# Daphnia magna Eukaryotic translation initiation factor 4E (APZ42_023529)

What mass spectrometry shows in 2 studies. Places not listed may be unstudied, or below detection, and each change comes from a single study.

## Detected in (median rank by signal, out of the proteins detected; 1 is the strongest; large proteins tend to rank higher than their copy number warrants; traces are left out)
- gut [#970 of 5000 (1 study)]
- whole body [#1000 of 4400 (1 study)]
- whole organism [#1200 of 2300 (1 study)]

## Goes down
- whole Daphnia magna; polystyrene microplastics vs control: 1.7x (n=5)